## Acyl-CoA-binding domain-containing protein 6 (ACBD6), Homo sapiens [Q9BR61] (entries 1 to 189 of 378)

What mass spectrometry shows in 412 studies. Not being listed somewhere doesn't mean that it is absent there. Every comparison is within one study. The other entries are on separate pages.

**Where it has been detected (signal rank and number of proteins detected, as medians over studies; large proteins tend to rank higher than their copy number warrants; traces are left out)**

HMy2.C1R cells	no. 1800 of 7700 (1 study)
Hs 578T cells	no. 1800 of 5500 (1 study)
double-positive cells	no. 1900 of 5800 (1 study)
neurons	no. 2000 of 5800 (1 study)
MRC-5 cells	no. 2000 of 5900 (1 study)
NB1 cells	no. 2400 of 8300 (2 studies, 2100 to 2700)
MEL202 R625G-DEG cells	no. 2400 of 7900 (1 study)
iPSC-derived dopaminergic neurons	no. 2500 of 8800 (1 study)
MRC-5 cells (Homo sapiens with Simian adenovirus Y25 with Severe acute respiratory syndrome coronavirus 2)	no. 2100 of 5900 (1 study)
MFM223 and MDA-MB-231 cells	no. 2400 of 6900 (1 study)
induced pluripotent stem cells	no. 2600 of 7800 (11 studies, middle half 1900 to 3200)
UT-7 cells	no. 2300 of 5900 (1 study)
lymphoma cell lines	no. 2900 of 9100 (1 study)
cultured breast cell line	no. 2500 of 6900 (1 study)
neural stem cells	no. 2800 of 8400 (2 studies, 2800 to 2900)
BE(2)-C cells	no. 2300 of 5400 (2 studies, 1200 to 3400)
HK-2 cells (Homo sapiens with Severe acute respiratory syndrome coronavirus 2)	no. 2100 of 4300 (1 study)
telencephalic organoids	no. 2400 of 5900 (1 study)
MUTZ-3 cells	no. 2100 of 4200 (1 study)
osteoblasts	no. 2800 of 7100 (1 study)
iPSC-derived cardiomyocytes	no. 3100 of 8800 (2 studies, 280 to 5900)
white matter	no. 2800 of 6900 (1 study)
K029A cells	no. 2700 of 6600 (1 study)
glioblastoma cells	no. 3100 of 8700 (2 studies, 3100 to 3200)
Kasumi-1 cells	no. 2300 of 4500 (2 studies, 1400 to 3200)
SCC13 cells	no. 2300 of 4400 (1 study)
cortical organoids	no. 2600 of 5500 (2 studies, 2400 to 2700)
A549 cells (Homo sapiens with Influenza B virus)	no. 2500 of 5300 (1 study)
induced neurons	no. 2900 of 6700 (4 studies, 1700 to 4500)
KG-1 cells	no. 2700 of 6000 (1 study)
KCNR cells	no. 3300 of 8700 (1 study)
SK-N-BE(2) cells	no. 2800 of 6600 (2 studies, 2600 to 3100)
NCI-H292 cells	no. 2700 of 6000 (1 study)
dermal fibroblasts	no. 2700 of 5800 (3 studies, 1900 to 3800)
A-498 cells	no. 3100 of 7400 (1 study)
JHOC-5 cells	no. 3000 of 6900 (2 studies, 2500 to 3400)
RC-K8 cells	no. 3200 of 7800 (1 study)
keratinocytes	no. 2500 of 4900 (1 study)
H9 embryonic stem cells	no. 2400 of 4600 (1 study)
OCI-Ly1 cells	no. 3200 of 7900 (1 study)
RPMI-8226 cells	no. 2800 of 6200 (2 studies, 2600 to 3000)
HEK293T cells	no. 3000 of 7000 (23 studies, middle half 2600 to 3700)
iPSC-derived myoblasts	no. 2700 of 5700 (1 study)
SNU-C5 cells (Homo sapiens with Escherichia coli)	no. 3500 of 9100 (1 study)
BeWo b30 cells	no. 2300 of 4000 (1 study)
A549-hACE2 cells (Homo sapiens with Severe acute respiratory syndrome coronavirus 2)	no. 3000 of 6700 (1 study)
T2 cells	no. 2500 of 4700 (1 study)
LM2 cells	no. 3200 of 7400 (1 study)
cancer cell lines	no. 3100 of 6900 (2 studies, 1700 to 4500)
OCI cells	no. 2000 of 2900 (1 study)
MAST109 cells	no. 3500 of 8700 (1 study)
1BR3-hTERT cells	no. 3200 of 7400 (1 study)
A2780 cells	no. 3200 of 7300 (3 studies, 2700 to 4100)
HL-60 cells	no. 2800 of 5500 (4 studies, 2400 to 4000)
SK-OV-3 cells	no. 2400 of 3900 (1 study)
OCI-AML5 cells	no. 2900 of 5900 (1 study)
SUM159PT cells	no. 3000 of 6400 (2 studies, 2200 to 3800)
SKM-1 cells	no. 2900 of 6000 (1 study)
skin fibroblasts	no. 3200 of 7300 (2 studies, 3100 to 3400)
cervical squamous cell carcinoma cells	no. 3000 of 6300 (1 study)
neural progenitor cells	no. 3200 of 7300 (3 studies, 2200 to 4200)
MM6 cells	no. 2900 of 5900 (1 study)
PLB-985 cells	no. 2900 of 5900 (1 study)
Merkel cell carcinoma xenograft tumor (Homo sapiens with Mus musculus)	no. 3900 of 11000 (1 study)
SNU-423 cells	no. 3100 of 6600 (1 study)
A549-hACE2 cells	no. 3100 of 6700 (1 study)
SNU-C5 cells	no. 3400 of 8000 (1 study)
mesenchymal stem cells	no. 3200 of 6900 (2 studies, 3000 to 3400)
BT-549 cells	no. 3200 of 7000 (3 studies, 2900 to 4800)
HFFF-TERT fibroblasts (Homo sapiens with Human betaherpesvirus 5)	no. 3400 of 7800 (1 study)
Jurkat cells	no. 3200 of 6800 (11 studies, middle half 2800 to 3600)
MDA-MB-231 cells	no. 3100 of 6400 (14 studies, middle half 2700 to 3400)
MM.1S cells	no. 3200 of 6800 (5 studies, 3100 to 3700)
DLD-1 cells	no. 3800 of 9300 (2 studies, 3700 to 3900)
embryonic stem cells	no. 3500 of 8100 (4 studies, 3400 to 4700)
Hep3B2.1-7 cells	no. 3200 of 6600 (1 study)
HUVEC	no. 3700 of 8500 (3 studies, 2900 to 4500)
glioma stem cells	no. 3700 of 8500 (2 studies, 2400 to 4900)
SK-N-BE(2)-C cells	no. 2700 of 4700 (1 study)
iPSC-derived midbrain dopaminergic neurons	no. 3300 of 6800 (2 studies, 3100 to 3500)
cardiac endothelial cells	no. 3700 of 8400 (1 study)
SET-2 cells	no. 3100 of 5900 (1 study)
Ramos cells	no. 3200 of 6600 (3 studies, 2700 to 3200)
SIG-M5 cells	no. 3100 of 5800 (1 study)
iPSC-derived neurons	no. 3300 of 6900 (5 studies, 2700 to 4300)
JJN-3 cells	no. 3700 of 8400 (1 study)
EA.hy926 cells	no. 3600 of 7900 (2 studies, 3300 to 3900)
OCI-AML2 cells	no. 2700 of 4400 (2 studies, 1600 to 3800)
EGI-1 cells	no. 3100 of 5800 (1 study)
blood platelets	no. 2600 of 4100 (1 study)
T47D cells	no. 2800 of 4800 (3 studies, 2400 to 4400)
aortic smooth muscle cells	no. 3000 of 5300 (1 study)
H460 cells	no. 3300 of 6500 (1 study)
blood outgrowth endothelial cells	no. 3800 of 8300 (1 study)
MOLT-4 cells	no. 3100 of 5600 (2 studies, 2900 to 3200)
HEK293 cells	no. 3500 of 7100 (25 studies, middle half 2800 to 4300)
IMR-90 cells	no. 3600 of 7500 (1 study)
SK-N-BE(2) cells (Homo sapiens with Human alphaherpesvirus 3)	no. 3100 of 5600 (1 study)
1321N1 cells	no. 4300 of 11000 (1 study)
OV81.2 cells	no. 3500 of 7200 (1 study)
NBL-S cells	no. 2600 of 3900 (1 study)
MCF7 and T47D cells	no. 3600 of 7400 (1 study)
bone marrow plasma cells	no. 2600 of 3900 (1 study)
Ewing sarcoma xenograft tumors (Homo sapiens with Mus musculus)	no. 3100 of 5600 (1 study)
A549 cells (Homo sapiens with Simian adenovirus Y25 with Severe acute respiratory syndrome coronavirus 2)	no. 3400 of 6400 (1 study)
T-ALL cells	no. 3700 of 7500 (1 study)
aortic endothelial cells	no. 3900 of 8600 (1 study)
KG-1a cells	no. 3300 of 6000 (1 study)
stem cell-derived islets	no. 2900 of 4700 (1 study)
K562 cells	no. 3500 of 6500 (18 studies, middle half 2300 to 3800)
limbal epithelial stem cells	no. 2800 of 4100 (1 study)
kidney endothelial cells	no. 4000 of 8500 (1 study)
U937 cells	no. 3400 of 6100 (4 studies, 2500 to 4900)
MelJuSo cells	no. 3600 of 6700 (1 study)
brain endothelial cells	no. 4000 of 8500 (1 study)
Mast97 cells	no. 4100 of 8700 (1 study)
Mono-Mac-6 cells	no. 3400 of 6000 (1 study)
KBM-7 cells	no. 3800 of 7500 (1 study)
TEX cells	no. 3600 of 6800 (1 study)
Caco-2 cells (Homo sapiens with Severe acute respiratory syndrome coronavirus 2)	no. 3500 of 6100 (2 studies, 3100 to 3900)
trophoblast stem cells	no. 3200 of 5200 (2 studies, 2300 to 4100)
A375 cells	no. 3800 of 7400 (6 studies, 2600 to 4500)
HEK293T cells (Homo sapiens with Severe acute respiratory syndrome coronavirus 2)	no. 3200 of 5200 (1 study)
pericytes (Homo sapiens with Severe acute respiratory syndrome coronavirus 2)	no. 3600 of 6500 (1 study)
bone marrow mesenchymal stem cells	no. 3700 of 7100 (1 study)
hTERT RPE-1 cells	no. 3900 of 7800 (2 studies, 3600 to 4300)
SH-SY5Y cells	no. 3900 of 7500 (11 studies, middle half 3600 to 4600)
A549-ACE2 cells (Homo sapiens with Severe acute respiratory syndrome-related coronavirus)	no. 3400 of 5700 (1 study)
choroid plexus organoids	no. 3600 of 6300 (1 study)
colon cancer cells	no. 3500 of 6100 (1 study)
lentoid bodies	no. 4200 of 8700 (1 study)
NB4 cells	no. 3500 of 6000 (1 study)
SD-1 cells	no. 3400 of 5700 (1 study)
ME-1 cells	no. 3400 of 5800 (1 study)
SW1990 cells	no. 3800 of 7000 (1 study)
NCI-H2030 cells	no. 3600 of 6500 (2 studies, 2600 to 4700)
urothelial cells (Homo sapiens with BK polyomavirus)	no. 3900 of 7500 (1 study)
A549 cells	no. 3900 of 7400 (15 studies, middle half 3500 to 4300)
HBEC3-KT cells	no. 3100 of 4600 (1 study)
MIA PaCa-2 cells	no. 3500 of 6100 (2 studies, 3200 to 3900)
HaCaT cells	no. 4100 of 8400 (3 studies, 3300 to 5100)
osteosarcoma cells	no. 3800 of 7100 (1 study)
SK-N-SH cells (Homo sapiens with Severe acute respiratory syndrome coronavirus 2)	no. 3100 of 4600 (1 study)
Panc 10.05 cells	no. 3400 of 5500 (1 study)
embryoid bodies	no. 4400 of 9500 (1 study)
ML-2 cells	no. 3500 of 5800 (1 study)
NT2-D1 cells	no. 3200 of 4800 (1 study)
MEG-01 cells	no. 3900 of 7300 (2 studies, 3600 to 4200)
cancer-associated fibroblasts	no. 3700 of 6700 (2 studies, 3200 to 4300)
pericytes (Homo sapiens with Human immunodeficiency virus 1 with Severe acute respiratory syndrome coronavirus 2)	no. 3700 of 6500 (1 study)
urothelial cells	no. 4000 of 7500 (1 study)
MV4-11 cells	no. 3900 of 7400 (3 studies, 3200 to 4300)
vertebra bone marrow	no. 3400 of 5400 (1 study)
HaCaT cells (Homo sapiens with Human alphaherpesvirus 1)	no. 3500 of 5800 (1 study)
U-87 MG cells	no. 4100 of 7900 (2 studies, 3600 to 4600)
lung endothelial cells	no. 4300 of 8500 (1 study)
Flp-In 293 cells	no. 4000 of 7700 (1 study)
NCI-H1568 cells	no. 3900 of 7200 (1 study)
HFFF-TERT fibroblasts (Homo sapiens with human cytomegalovirus)	no. 4000 of 7300 (1 study)
medulloblastoma tumor	no. 4200 of 8300 (1 study)
hippocampus	no. 3200 of 4800 (1 study)
HCT116 cells	no. 3900 of 7000 (12 studies, middle half 3500 to 4200)
AML cells	no. 3500 of 5700 (1 study)
EOL-1 cells	no. 3600 of 5900 (1 study)
MCF10A cells	no. 4000 of 7300 (4 studies, 2700 to 4200)
Calu-3 cells	no. 4000 of 7400 (2 studies, 3700 to 4400)
iPSC-derived neuronal cells	no. 4100 of 7600 (1 study)
HepG2 cells	no. 4300 of 8200 (5 studies, 3900 to 4900)
Huh7 cells (Homo sapiens with Severe acute respiratory syndrome coronavirus 2)	no. 3600 of 5900 (2 studies, 2400 to 4900)
JeKo-1 cells	no. 3500 of 5500 (1 study)
endothelial colony forming cells	no. 4300 of 8300 (1 study)
cultured adipocytes	no. 3700 of 6000 (1 study)
PL-21 cells	no. 3600 of 5700 (1 study)
liver endothelial cells	no. 4300 of 8400 (1 study)
A549-ACE2 cells (Homo sapiens with Severe acute respiratory syndrome coronavirus 2)	no. 3600 of 5700 (3 studies, 3200 to 4300)
iPSC-derived astrocytes (Homo sapiens with JC polyomavirus)	no. 4100 of 7600 (1 study)
HEL92.1.7 cells	no. 3600 of 5800 (1 study)
THP-1 cells	no. 3400 of 5300 (2 studies, 2600 to 4300)
LM3 cells	no. 3400 of 5300 (1 study)
Caco-2 cells	no. 3900 of 6800 (3 studies, 2600 to 3900)
pancreatic cancer cells	no. 4000 of 7000 (2 studies)
D283 Med cells	no. 4700 of 9600 (1 study)
MCF-7 cells	no. 4200 of 7800 (10 studies, middle half 3100 to 5200)
GSC456 glioblastoma stem cells	no. 4000 of 7000 (1 study)
prostate cancer cells	no. 4700 of 9600 (1 study)
renal proximal tubular epithelial cells (Homo sapiens with BK polyomavirus)	no. 4200 of 7500 (1 study)
293T cells (Homo sapiens with Severe acute respiratory syndrome coronavirus 2)	no. 4200 of 7600 (1 study)
PSN1 cells	no. 4600 of 8900 (1 study)
293T cells	no. 4200 of 7600 (1 study)